# Brd9 (Bromodomain-containing protein 9) in Mus musculus

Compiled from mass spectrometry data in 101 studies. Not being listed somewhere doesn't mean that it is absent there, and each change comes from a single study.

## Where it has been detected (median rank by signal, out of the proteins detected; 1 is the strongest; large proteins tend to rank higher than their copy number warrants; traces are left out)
- primary myoblasts	no. 420 of 6000 (1 study)
- mast cells	no. 2300 of 6600 (1 study)
- hepatocytes	no. 2700 of 7600 (3 studies, 2400 to 4000)
- retina	no. 3100 of 7700 (1 study)
- bone marrow inflammatory monocytes	no. 3000 of 6700 (1 study)
- microglia	no. 3100 of 7000 (3 studies, 2900 to 4400)
- B cells	no. 3000 of 6800 (2 studies, 3000 to 3100)
- muscle stem cells	no. 3100 of 6900 (1 study)
- naive CD4+ T cells	no. 2300 of 3800 (1 study)
- T cells	no. 3100 of 6800 (2 studies, 2600 to 3700)
- activated CD4+ T cells	no. 2700 of 4800 (1 study)
- cortical neurons (Mus musculus with West Nile virus)	no. 2700 of 4800 (1 study)
- Th2 cells	no. 3400 of 7200 (2 studies, 3000 to 3800)
- naive CD8+ T cells	no. 2800 of 4700 (2 studies, 2700 to 2900)
- spleen B cells	no. 3100 of 5900 (2 studies, 3100 to 3200)
- embryonic stem cells	no. 3400 of 6400 (11 studies, middle half 2800 to 3800)
- spinal cord macrophages	no. 4000 of 8400 (1 study)
- colon epithelial cells	no. 3900 of 7700 (1 study)
- primary neurons	no. 4400 of 9200 (1 study)
- pancreatic cancer cells	no. 3900 of 7100 (1 study)
- CD8+ T cells	no. 3900 of 6900 (7 studies, 3000 to 4700)
- femur	no. 3700 of 6200 (1 study)
- activated splenocytes	no. 3400 of 5000 (1 study)
- pelvis	no. 3800 of 6100 (1 study)
- CD4+ T cells	no. 4100 of 7100 (5 studies, 2100 to 4500)
- pluripotent stem cells	no. 4100 of 7000 (1 study)
- bone marrow-derived macrophages	no. 4200 of 7100 (2 studies, 4100 to 4200)
- colon epithelium (Mus musculus with Citrobacter rodentium)	no. 4000 of 6300 (1 study)
- activated B cells	no. 4500 of 7800 (2 studies, 4400 to 4500)
- forearm bone	no. 4100 of 6400 (1 study)
- glomerulus	no. 4100 of 6300 (1 study)
- NIH-3T3 cells	no. 3900 of 5700 (1 study)
- IMG microglial cells	no. 4500 of 7700 (2 studies, 4200 to 4900)
- blood progenitor cells	no. 4700 of 8300 (1 study)
- somites	no. 4700 of 7800 (1 study)
- hepatoma cells	no. 4900 of 8600 (1 study)
- MutuDC cells	no. 4300 of 6400 (1 study)
- Th17 cells	no. 4200 of 6000 (1 study)
- posterior presomitic mesoderm	no. 4800 of 7800 (1 study)
- MIN6 cells	no. 5000 of 8300 (1 study)
- kidney	no. 4800 of 7500 (2 studies, 3900 to 5700)
- ovary	no. 4900 of 7900 (1 study)
- brain	no. 5200 of 8600 (4 studies, 4600 to 5500)
- glomeruli	no. 5600 of 9700 (1 study)
- anterior presomitic mesoderm	no. 5000 of 7800 (1 study)
- embryonic fibroblasts	no. 5000 of 7500 (2 studies, 4300 to 5700)
- hippocampus	no. 5300 of 8400 (1 study)
- Hepa 1-6 cells	no. 5200 of 7800 (1 study)
- spleen	no. 5400 of 8100 (5 studies, 2800 to 6000)
- fibroblasts	no. 5400 of 7900 (1 study)

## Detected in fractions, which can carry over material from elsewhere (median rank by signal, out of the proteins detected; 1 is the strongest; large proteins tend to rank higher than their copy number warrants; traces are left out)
- embryonic stem cells, chromatin	no. 690 of 7900 (1 study)
- T-cell blasts, exosomes	no. 690 of 3100 (1 study)
- brain, pericentric heterochromatin	no. 700 of 2800 (1 study)
- embryonic stem cells, nucleus	no. 1200 of 6700 (1 study)
- embryonic stem cells, mitotic chromosomes	no. 850 of 3100 (1 study)
- brain, nucleus	no. 840 of 3100 (1 study)
- C2C12 cells, nucleus	no. 1700 of 5800 (1 study)

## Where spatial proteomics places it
- nucleus	liver

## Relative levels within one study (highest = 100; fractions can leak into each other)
- microglia 100, cultured microglia 7, BV-2 cells 6
- fractions of neural stem cells: nucleus 100, whole 29, cytosol 13

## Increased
- 4 weeks vs 1 week of age — brain of C57BL/6J mice — 1.9× (n=9)
- CRM12 C. rodentium-attached cells (6 dpi) vs uninfected — EpCAM+ colonic epithelial cells sorted from distal colon of C57BL/6 mice — 1.4× (n=3)
- wild-type Citrobacter rodentium infection vs uninfected — intestinal epithelial cells isolated from the colon of mice — 1.3× (n=2)
- E15.5 vs E14 — neocortex lysate of CD-1 mice — 1.7× (n=3)
- early pachytene vs zygotene spermatocytes — sorted male germ cells from mouse testis — 2.4× (n=3)

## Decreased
- LPS + IL-4 stimulation vs naive — primary B cells from mouse lymph nodes, activated in culture — 1.9× (n=3)
- activated vs naive — primary B cells from mouse lymph nodes — 2.2× (n=3)
- LPS and IL-4 (24 h) vs naive — CD19+ B cells sorted from lymph nodes of adult C57BL/6 mice — 2.5× (n=3)
- anti-CD40 (40 h) vs naive — B cells purified from lymph nodes of adult C57BL/6 mice — 2.1× (n=3)
- anti-CD40 + IL-4 (40 h) vs naive — B cells purified from lymph nodes of adult C57BL/6 mice — 2.4× (n=3)
- anti-IgM (40 h) vs naive — B cells purified from lymph nodes of adult C57BL/6 mice — 3.2× (n=3)
- anti-IgM + anti-CD40 (40 h) vs naive — B cells purified from lymph nodes of adult C57BL/6 mice — 3.1× (n=3); this study has 2 more such comparisons
- leukemia with heterozygous mutant IL7R vs control pro/pre-B cells — sorted CD45-intermediate B220-intermediate IgM-negative pro- and pre-B cell precursors from bone marrow of mice — 1.5× (n=3)
- leukemia with homozygous mutant IL7R vs control pro/pre-B cells — sorted CD45-intermediate B220-intermediate IgM-negative pro- and pre-B cell precursors from bone marrow of mice — 1.8× (n=3)
- 48 h of epiblast-like cell induction vs untreated — mouse embryonic stem cells (E14TG2a) differentiated towards epiblast-like cells — 2.1× (n=4)
- 72 h of epiblast-like cell induction vs untreated — mouse embryonic stem cells (E14TG2a) differentiated towards epiblast-like cells — 3.6× (n=4)
- serum/LIF steady state vs 2iL ground state — mouse E14Tg2a embryonic stem cells — 1.6× (n=3)
- epiblast-like stem cells (72 h) vs 2iL ground state — mouse E14Tg2a embryonic stem cells — 1.5× (n=3)
- 2iL to serum/LIF for 3 days vs 2iL — mouse E14Tg2a embryonic stem cells — 1.6× (n=3)
- 2iL to serum/LIF for 7 days vs 2iL — mouse E14Tg2a embryonic stem cells — 1.9× (n=3)
- epiblast-like cells (48 h differentiation) vs naive embryonic stem cells, both wild type — epiblast-like cells differentiated for 48 h from mouse J1 embryonic stem cells vs naive mouse J1 embryonic stem cells cultured in 2i/LIF — 1.6× (n=3)
- Pam3CSK4 priming then transfected Kdo2-lipid A vs untreated — immortalized bone-marrow-derived macrophages from mice — quantified only in Untreated (n=3)
- Pam3CSK4 priming then transfected lipid IVa vs untreated — immortalized bone-marrow-derived macrophages from mice — quantified only in Untreated (n=3)
- IgE, IL-4 and IL-33 vs untreated — cultured primary mouse mast cells — 1.9× (n=4)
- Pkp2 conditional knockout vs control — right ventricle of mice — 1.8× (n=5)

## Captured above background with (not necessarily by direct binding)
- TAF3 reader-BASU pull-down vs nuclear BASU alone — streptavidin pull-downs of nuclear lysates from mouse embryonic stem cells expressing BASU-tagged constructs — 2.1× (n=4)
- flow-sorted mitotic chromosomes vs mitotic lysate pellet — mitotic lysate pellet of metaphase-arrested mouse E14Tg2a embryonic stem cells — 4.9× (n=3)
- BRD2 (anti-mAID) pull-down vs IgG control — anti-mAID pull-downs from nuclear extracts of mouse embryonic stem cells with endogenous BRD2-mAID-V5 — quantified only in BRD2 pull-down (n=3)

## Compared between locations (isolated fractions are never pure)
- nucleus vs whole cell input — mouse neural stem cells — 3.4× higher (n=4)
- nucleus vs cytosol — mouse neural stem cells — 7.1× higher (n=4)
- exosomes vs parental cell lysate — Mus musculus T-cell blasts — 86× higher (n=3)
- TIS vs parental cell lysate — Mus musculus T-cell blasts — 14× higher (n=3)
- exosomes vs parental cell lysate — Mus musculus T-cell blasts — 23× higher (n=3)

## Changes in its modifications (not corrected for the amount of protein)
- S103 phosphorylation (Q3UQU0): 72 h of epiblast-like cell induction vs untreated — mouse embryonic stem cells (E14TG2a) differentiated towards epiblast-like cells — 2.1× lower (n=4)
- S45 phosphorylation (Q3UQU0): dexamethasone vs untreated, both insulin-stimulated — mouse 3T3-L1 adipocytes differentiated in culture — 4.2× higher (n=4)
- S45 phosphorylation (Q3UQU0): TNF vs untreated, both insulin-stimulated — mouse 3T3-L1 adipocytes differentiated in culture — 2.3× higher (n=4)
- S45 phosphorylation (Q3UQU0): antimycin A vs untreated, both insulin-stimulated — mouse 3T3-L1 adipocytes differentiated in culture — 2.9× higher (n=4)
- S45 phosphorylation (Q3UQU0): dexamethasone vs untreated, both unstimulated — mouse 3T3-L1 adipocytes differentiated in culture — 7.9× higher (n=4)
- S547 phosphorylation (Q3UQU0): 32 °C vs 37 °C, both in 350 mOsm/l medium — quiescent primary lung fibroblasts from mice, grown to confluence in culture — 1.4× higher (n=2)
- S565 phosphorylation (Q3UQU0): MEK inhibitor vs DMSO — mouse Ba/F3 pro-B cells expressing JAK2 V617F — 3.6× lower (n=4)
- S570 phosphorylation (Q3UQU0): MEK inhibitor vs DMSO — mouse Ba/F3 pro-B cells expressing JAK2 V617F — quantified only in DMSO (n=4)
- S587 phosphorylation (Q3UQU0): 450 mOsm/l medium vs 350 mOsm/l control, both at 37 °C — quiescent primary lung fibroblasts from mice, grown to confluence in culture — 1.4× higher (n=2)